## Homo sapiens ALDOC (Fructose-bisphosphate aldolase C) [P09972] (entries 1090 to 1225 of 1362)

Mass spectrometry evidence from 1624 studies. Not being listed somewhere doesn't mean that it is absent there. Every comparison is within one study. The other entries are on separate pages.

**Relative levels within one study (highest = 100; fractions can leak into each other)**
NCI-H1975 cells culture medium 100, NCI-H1437 cells culture medium 39, NCI-H23 cells culture medium 18
GIN28 cells 100, GIN31 cells 85, astrocytes 65, GIN8 cells 42
pancreatic stellate cells 100, PANC-1 cells 25, PANC-1 and stellate cell co-culture 18
KURAMOCHI cells 100, A2780 cells 75, CaOV3 cells 71, OVSAHO cells 67, down to NIH:OVCAR-3 cells 26
fractions of neural stem cells: cytosol 100, whole 92, nucleus 35
fractions of HEK293T cells: whole 100, microsomes 75, REEP5-positive ER membrane vesicles 27
fractions of HEK293T cells: whole 100, microsomes 74, SEC61b-positive ER membrane vesicles 29
fractions of MDA-MB-231 cells: large extracellular vesicles 100, blebbisomes 35, motile vesicles 30, small extracellular vesicles 23

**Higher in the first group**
human A375 melanoma cells; auranofin vs untreated control: 1.7-fold (n=3)
human A375 melanoma cells; riboflavin-deficient vs 1 µM riboflavin medium, 96 h: 2.1-fold (n=5)
human A375 melanoma cells; riboflavin-deficient vs 1 µM riboflavin medium, 144 h: 2.6-fold (n=5)
BRAF-inhibitor-resistant human A375R melanoma cells selected with PLX4032 vs human A375 melanoma cells; BRAF-inhibitor-resistant A375R vs parental A375, both DMSO-treated: 1.7-fold (n=4)
human A431 epidermoid carcinoma cells; gefitinib (48 h) vs untreated, both with control siRNA: 1.4-fold (n=3)
human A431 epidermoid carcinoma cells; gefitinib (48 h) vs untreated, both with BCL6 siRNA: 1.4-fold (n=3)
adrenal gland tissue from children; adrenocortical tumour vs normal adrenal tissue: 1.8-fold (n=32)
albumin-depleted amniotic fluid from pregnant women; about 31-33 weeks vs about 20 weeks of gestation: 1.7-fold (n=7)
albumin-depleted amniotic fluid from pregnant women; about 31-33 weeks vs about 26 weeks of gestation: 1.5-fold (n=7)
primary B cells isolated from human peripheral blood and cultured; EBV infection (7 days) vs uninfected: 1.7-fold (n=3)
primary B cells isolated from human peripheral blood and cultured; EBV infection (14 days) vs uninfected: 2.2-fold (n=3)
blood plasma fractions of elderly patients after depletion of abundant proteins; activated platelet-rich plasma vs platelet-poor plasma: 4.9-fold (n=32)
human BT474 breast cancer cells; 20 µM E2 vs untreated: 1.6-fold (n=4)
human C3A hepatocellular carcinoma cells; 3D culture vs 2D culture: 3.4-fold (n=3)
human Calu-3 cells; SARS-CoV-2 infection (24 h) vs mock: 1.6-fold (n=3)
chronically stimulated human primary CD8+ T cells expanded in culture; TWS119 (7 µmol/L) vs DMSO: 1.9-fold (n=3)
human cerebral organoids derived from stem cells; day 43 vs day 0 of differentiation: 1.7-fold (n=4)
human cerebral organoids derived from stem cells; day 70 vs day 0 of differentiation: 2.2-fold (n=4)
human cerebral organoids derived from stem cells; day 120 vs day 0 of differentiation: 2.4-fold (n=4)
cerebrospinal fluid of children and adolescents; nusinersen treatment (T4) vs therapy naive, spinal muscular atrophy: 1.5-fold (n=6)
primary chronic lymphocytic leukemia B cells from peripheral blood of patients, cultured ex vivo; 96 h after BCR stimulation vs before stimulation: 1.7-fold (n=6)
differentiated epithelial cells of human colon organoids grown in vitro vs stem cells of human colon organoids grown in vitro; differentiated cells vs stem cells: 2.6-fold (n=3)
goblet cells of human colon organoids grown in vitro vs stem cells of human colon organoids grown in vitro; goblet cells vs stem cells: 1.7-fold (n=3)
human colorectal cancer patient-derived organoid cells; IKKα knockout vs wild type: 2-fold (n=3)
conditioned basal media from primary human coronary artery smooth muscle cells; wild-type anastellin (30 µM, 24 h) vs untreated: 2-fold (n=3)
10-week cortical organoids differentiated from human induced pluripotent stem cells vs human induced pluripotent stem cells (UCLiOO017-A-1 line); cortical organoids (IDMA medium) vs undifferentiated iPSCs: 2.8-fold (n=3)
human neural stem cells differentiated in culture for 14 days vs human neural stem cells in culture; 14 days of differentiation (PBS) vs undifferentiated: 2.4-fold (n=3)
human neocortex-derived neuroepithelial stem cell cultures; 90 days of differentiation vs undifferentiated stem cells: 3.5-fold (n=3)
human neocortex-derived neuroepithelial stem cell cultures; 120 days of differentiation vs undifferentiated stem cells: 5.6-fold (n=2)
adipocytes differentiated in culture from stromal vascular fraction cells of human subcutaneous adipose tissue; rosiglitazone vs solvent control: 4.9-fold (n=7)
conditioned medium of human DiFi colorectal cancer cells; 3D bioreactor vs 2D plate culture, exomeres: 2.4-fold (n=3)
conditioned medium of human DiFi colorectal cancer cells; 3D bioreactor vs 2D plate culture, supermeres: 2.7-fold (n=3)
microdissected parenchymal regions of pancreas from pancreatic ductal adenocarcinoma patients; neoplastic parenchyma vs histologically healthy acinar parenchyma: 1.8-fold (n=9)
patient-derived GNS166 glioma stem cells cultured as adherent neural stem cell cultures; 5 µM FRB44 vs untreated: 1.8-fold (n=4)
patient-derived GNS166 glioma stem cells cultured as adherent neural stem cell cultures; 5 µM FRB56 vs untreated: 2.5-fold (n=4)
human HCCLM3 hepatocellular carcinoma cells; TGFB1 (10 ng/mL, 48 h) vs untreated: 1.8-fold (n=3)
human HCT116 colorectal cancer cells; CSC-enriched spheroids in serum-free 3D culture vs adherent parental cells in serum-containing medium: 4.3-fold (n=3)
human HEK293 wild-type cells; hypoxia (1% O2, 1 week) vs normoxia (21% O2): 2-fold (n=3)
human HEK293T cells; chronic heat stress 39 °C for 1 day vs 37 °C, Hsp90α knockout: 1.6-fold (n=3)
human HEK293T cells; chronic heat stress 39 °C for 1 day vs 37 °C, Hsp90β knockout: 2.3-fold (n=3)
CD34-positive hematopoietic stem cells from mobilized peripheral blood of healthy donors, expanded in vitro; 14 days on 2D polystyrene vs day 0: 2.9-fold (n=4)
CD34-positive hematopoietic stem cells from mobilized peripheral blood of healthy donors, expanded in vitro; 14 days on 3D PDMS scaffolds vs day 0: 3.3-fold (n=4)
human induced pluripotent stem cells undergoing hepatogenic differentiation; day 12 of HC3X differentiation vs day 0 undifferentiated: 6.6-fold (n=4)
human induced pluripotent stem cells undergoing hepatogenic differentiation; day 20 of HC3X differentiation vs day 0 undifferentiated: 3.8-fold (n=4)
human HepG2 cells; DFX (iron chelator) treatment vs untreated: 1.4-fold (n=3)
human HL-60 acute myeloid leukemia cells; venetoclax-azacitidine resistant subline vs parental: 3-fold (n=4)
human HT-1080 fibrosarcoma cells; miR-940 overexpression vs control pre-miR transfection: 1.6-fold (n=4)
human HT-1080 fibrosarcoma cells; RSL3 vs vehicle (DMSO): 1.7-fold (n=3)
human HT29 colorectal cancer cells; PHD2 and GSTP1 double knockout vs control: 4.1-fold (n=3)
human Huh7 cells; 10 µM DUBTAC A1 (48 h) vs DMSO: 1.7-fold (n=3)
proliferative early-passage human IMR90 lung fibroblasts; Inflachromene (5 days) vs untreated: 2.3-fold (n=3)
proliferative early-passage human IMR90 lung fibroblasts; serum starvation (0.01% FBS, 1 day) vs complete medium: 3.6-fold (n=3)
induced hepatocytes differentiated from human iPSCs in culture vs human induced pluripotent stem cells; induced hepatocytes vs iPSCs, both control: 2.4-fold (n=5)
human iPSC-derived NGN2-induced glial-free excitatory neurons (igNeurons) differentiated from iPSCs; day 40 neurons vs undifferentiated iPSCs: 2-fold (n=3)
human iPSC-derived cardiomyocytes; day 60 vs day 5 of maturation, wild type: 6.5-fold (n=3)
human iPSC-derived cardiomyocytes; day 60 vs day 5 of maturation, cTnC D65A mutant: 4.8-fold (n=3)
human iPSC-derived macrophages (KOLF2 line) differentiated in culture; LPS (24 h) vs unstimulated: 2.2-fold (n=3)
human JeKo-1 mantle cell lymphoma cells with CRISPR activation; CTL019 CAR-T cells (3 days) vs no CAR-T cells, non-targeting control: 2.1-fold (n=3)
human K029A melanoma cells; chronic BRAF-inhibitor resistant vs parental, both DMSO-treated: 1.8-fold (n=3)
human K562 cells with SNORD127 gene inactivated; PMA vs untreated, in SNORD127-inactivated cells: 1.7-fold (n=3)
human K562 cells with SNORD98 gene inactivated; PMA vs untreated, in SNORD98-inactivated cells: 2.2-fold (n=4)
human K562 cells with SNORD91A gene inactivated; PMA vs untreated, in SNORD91A-inactivated cells: 2-fold (n=4)
human K562 leukemia cells; CDS2 knockout vs control sgRNA: 1.6-fold (n=4)
lysosomes isolated by Lyso-IP from human K562 CRISPRi cells (total lysosomal extract); ATP6V1E1 knockdown vs non-targeting control: 4.5-fold (n=3)
adjacent non-tumour kidney tissue from patients with chromophobe renal cell carcinoma; chromophobe renal cell carcinoma tumour vs adjacent healthy kidney tissue: 2.8-fold (n=10)
immortalized human KM155C25 skeletal muscle satellite cells; differentiation day 1 (24 h) vs proliferating myoblasts (day -1): 1.4-fold (n=3)
immortalized human KM155C25 skeletal muscle satellite cells; differentiation day 3 (72 h) vs proliferating myoblasts (day -1): 1.3-fold (n=3)
immortalized human KM155C25 skeletal muscle satellite cells; differentiation day 4 (96 h) vs proliferating myoblasts (day -1): 1.5-fold (n=3)
SOX2/OCT4-GFP reporter-positive sorted human MDA-MB-231 LM2 breast cancer cells; tetrathiomolybdate (48 h) vs untreated, in reporter-positive cells: 1.6-fold (n=4)
human LNCaP prostate cancer cells vs human RWPE-1 benign prostate epithelial cells; LNCaP prostate cancer cells vs benign RWPE-1 cells, both in MEM: 1.6-fold (n=3)
human LNCaP cells grown in charcoal-stripped serum medium; 10 nM R1881 vs ethanol vehicle: 1.8-fold (n=3)
human LUHMES cells differentiated towards neurons in culture; day 15 of differentiation vs day 0, wild type: 8.3-fold (n=3)
surgically resected lung tissue from lung adenocarcinoma patients; lung adenocarcinoma vs matched adjacent normal lung: 1.8-fold (n=22)
human MDA-MB-231 breast cancer cells; palbociclib (7 days) vs DMSO, in serum-containing medium: 1.7-fold (n=2)
human MDA-MB-231 breast cancer cells; palbociclib (7 days) vs DMSO, serum-free medium for the last 24 h: 1.6-fold (n=3)
human MDA-MB-231 breast cancer cells; Melbourne Medium vs conventional DMEM, both in 2D culture: 6.1-fold (n=4)
human MKL-1 Merkel cell carcinoma cells; TA shRNA knockdown vs wild type (10 days): 1.5-fold (n=3)
human MO3.13 oligodendroglial cell line; PMA vs untreated: 1.6-fold (n=3)
iPSC-derived neural stem cells from human donors; 3D neurosphere culture vs 2D monolayer culture: 1.5-fold (n=5)
neutrophil extracellular traps released by human blood neutrophils; PAR2 agonist AC 264613 (100 µM, 3 h) vs untreated: 6.1-fold (n=3)
human OE33 oesophageal adenocarcinoma cells; radioresistant OE33R vs parental radiosensitive OE33P: 2.5-fold (n=4)
formalin-fixed paraffin-embedded pancreas tissue from people; acinar cell carcinoma vs normal: 2.1-fold (n=9)
formalin-fixed paraffin-embedded pancreas tissue from people; pancreatoblastoma vs normal: 2.5-fold (n=9)
formalin-fixed paraffin-embedded pancreas tissue from people; pancreatic ductal adenocarcinoma vs normal: 4.1-fold (n=9)
human pancreatic ductal adenocarcinoma cells; JWJ-01-306 (3 days) vs DMSO: 1.7-fold (n=3)
human pancreatic ductal adenocarcinoma cells; sotorasib plus JWJ-01-306 vs sotorasib alone (3 days): 2.2-fold (n=3)
human pancreatic ductal adenocarcinoma cells; JWJ-01-306 (5 days) vs DMSO: 3.6-fold (n=3)
human pancreatic ductal adenocarcinoma cells; sotorasib plus JWJ-01-306 vs sotorasib alone (5 days): 3.8-fold (n=3)
pancreatic cells differentiated in vitro from human embryonic stem cell line HUES8; day 59 duct-like organoids vs day 13 pancreatic progenitors: 2.9-fold (n=3)
human PC3 cells; compound T (48 h) vs DMSO: 1.6-fold (n=3)
human ReNcell neural stem cells differentiated into neurons; day 8 vs day 0 of neuronal induction, 2D culture: 4.3-fold (n=2)
human ReNcell neural stem cells differentiated into neurons; day 18 vs day 0 of neuronal induction, 2D culture: 3.6-fold (n=2)
human ReNcell neural stem cells differentiated into neurons; day 3 vs day 0 of neuronal induction, 3D culture: 2.2-fold (n=2)
human ReNcell neural stem cells differentiated into neurons; day 8 vs day 0 of neuronal induction, 3D culture: 2.4-fold (n=2)
human ReNcell neural stem cells differentiated into neurons; day 18 vs day 0 of neuronal induction, 3D culture: 2.2-fold (n=2)
human SH-SY5Y neuroblastoma cells; FT671 vs DMSO, undifferentiated: 2.1-fold (n=3)
human SK-HEP-1 hepatocellular carcinoma cells; 3D culture vs 2D culture: 1.6-fold (n=4)
patient-derived SU-DIPGXIII diffuse midline glioma cells; FB23-2 (8 µM, 24 h) vs DMSO: 1.9-fold (n=3)
human SW1222 colorectal cancer cells; hypoxia vs normoxia, both at pH 7.4: 2-fold (n=3)
human SW1222 colorectal cancer cells; hypoxia vs normoxia, both at pH 6.4: 2.2-fold (n=3)
post-mortem middle temporal lobe grey matter from human donors; early-onset Alzheimer's disease vs age-matched cognitively unimpaired younger controls: 1.7-fold (n=11)
formalin-fixed paraffin-embedded testis biopsies from men with azoospermia; Sertoli cell only syndrome vs obstructive azoospermia with normal spermatogenesis: 2.9-fold (n=9)
human U-2 OS osteosarcoma cells; CPSF6 knockdown vs non-silencing control, both at 37 °C: 1.9-fold (n=4)
human U-2 OS osteosarcoma cells; CPSF6 knockdown vs non-silencing control, both at 39 °C: 2.1-fold (n=4)
tissue-engineered human veins; reconditioning with whole blood vs decellularized: 1.4-fold (n=15)
human WERI-RB1 retinoblastoma cells; etoposide-resistant WERI-ETOR vs parental WERI-RB1: 1.9-fold (n=5)

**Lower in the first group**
human 22Rv1 prostate cancer cells; long-term zinc treatment vs untreated: 1.7-fold (n=3)
migrasomes purified from human 786-O renal carcinoma cells; ITM2B knockdown vs control: 1.9-fold (n=3)
human A549 cells; PR8 wild-type influenza A virus infection vs mock: quantified only in mock (n=6)
human A549 lung adenocarcinoma cells; bleomycin (60 ug/mL, 72 h) vs DMSO control: 1.5-fold (n=5)
human A549 cells; influenza A virus infection (18 h) vs mock: 2.3-fold (n=3)
human A673 Ewing sarcoma cells; 3D culture vs 2D adherent culture, control shGFP cells: 1.5-fold (n=3)
human ASC/TERT1 adipose-derived mesenchymal stem cells carrying an empty vector; osteogenic induction for 14 days vs growth medium (day 0), mock control cells: 8.2-fold (n=3)
human ASC/TERT1 adipose-derived mesenchymal stem cells carrying a control shRNA vector; osteogenic induction for 14 days vs growth medium (day 0), control shRNA cells: 8.7-fold (n=3)
primary B cells isolated from human peripheral blood and cultured; EBV infection (2 days) vs uninfected: 1.4-fold (n=3)
human bone marrow-derived mesenchymal stromal cells expanded in culture; adipogenic differentiation (14 days) vs undifferentiated: 2-fold (n=5)
surgically resected breast tissue from patients with triple-negative breast cancer; triple-negative breast tumor vs matched adjacent non-tumor tissue: 2.9-fold (n=9)
human Calu-3 lung adenocarcinoma cells; alpha variant SARS-CoV-2 (7 days) vs not infected: 1.3-fold (n=3)
cultured human cancer cells; IMT1 (96 h) vs untreated: 2.3-fold (n=5)
colorectal cancer patient-derived organoid cells expanded in culture; interferon gamma (600 ng/ml, 48 h) vs DMSO vehicle control: 1.7-fold (n=3)
mitochondria isolated from cultured human cells; STOML2 knockout vs wild type: 1.7-fold (n=3)
cultured human cells; FBL knockdown vs scrambled control, 96 h: 1.4-fold (n=3)
cultured human cells; STM METTL3 inhibitor vs DMSO: 1.4-fold (n=4)
normal human dermal fibroblasts cultured in vitro; conversion into adipocyte-like cells vs non-converted fibroblasts: 1.7-fold (n=6)
embryoid bodies differentiated from human hi12 iPSCs vs human hi12 induced pluripotent stem cells; embryoid bodies vs iPSCs: 2-fold (n=3)
embryoid bodies differentiated from human HS980 embryonic stem cells vs human HS980 embryonic stem cells; embryoid body differentiation vs undifferentiated stem cells: 1.6-fold (n=3)
esophageal biopsies from humans; Barrett's esophagus vs normal esophagus: 2.2-fold (n=5)
human foreskin fibroblasts (HFF); 1 uM niclosamide vs DMSO: 3.3-fold (n=3, technical repeats)